Midasin (Mdn1) in Rattus norvegicus

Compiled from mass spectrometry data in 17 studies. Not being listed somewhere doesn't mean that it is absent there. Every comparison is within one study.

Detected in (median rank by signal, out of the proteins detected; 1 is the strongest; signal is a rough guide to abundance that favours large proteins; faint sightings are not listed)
• heart primordium; no. 500 of 7200 (1 study)
• RCS cells; no. 530 of 3400 (1 study)
• primitive heart tube; no. 820 of 7100 (1 study)
• cultured neuronal cells; no. 1300 of 6300 (1 study)
• spermatocytes; no. 1300 of 4300 (1 study)
• R28 cells; no. 1300 of 4200 (1 study)
• Sertoli cells; no. 1500 of 4400 (1 study)
• spermatids; no. 1900 of 4200 (1 study)
• right atrium; no. 2300 of 5700 (1 study)
• kidney; no. 2500 of 6500 (2 studies, 1700 to 3300)
• INS-1 cells; no. 2300 of 5000 (1 study)
• INS-1E cells; no. 3300 of 10000 (1 study)
• neurointermediate lobe of pituitary; no. 2900 of 7800 (1 study)
• right ventricle; no. 2500 of 5300 (1 study)
• astrocytes; no. 2100 of 3700 (1 study)
• left ventricle; no. 2700 of 5400 (1 study)
• cortical neurons; no. 2500 of 4700 (1 study)
• testis; no. 2800 of 5600 (1 study)
• NR8383 cells; no. 3200 of 6000 (1 study)

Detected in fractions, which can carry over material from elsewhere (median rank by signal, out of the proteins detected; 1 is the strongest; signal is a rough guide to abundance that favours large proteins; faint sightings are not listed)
• INS-1E cells, nucleus; no. 930 of 9300 (1 study)
• L6 myoblasts, membranes; no. 1200 of 6200 (1 study)
• INS-1E cells, membranes; no. 2400 of 9300 (1 study)

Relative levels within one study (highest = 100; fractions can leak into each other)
• fractions of INS-1E cells: nucleus 100, membranes 18, whole 12, cytoplasm 4

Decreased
• 7-day myotubes vs undifferentiated myoblasts, in membrane-enriched fraction of rat L6 myoblast cell line differentiated into myotubes: 1.3× (n=3)

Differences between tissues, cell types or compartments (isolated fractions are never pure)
• cytoplasm vs total lysate, in Rattus norvegicus INS-1E cells: 4.3× lower (n=3)
• nucleus vs total lysate, in Rattus norvegicus INS-1E cells: 7.6× higher (n=3)

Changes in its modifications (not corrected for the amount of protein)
• S294 phosphorylation (A0A096MJ27): myocardial hypertrophy and fibrosis model vs control, in rat cardiac cells in an in vitro model of myocardial hypertrophy and fibrosis: 1.8× lower (n=3)
• S294 phosphorylation (A0A096MJ27): hyperosmotic stress vs untreated, in differentiated rat L6 myotubes: 2.4× lower (n=3)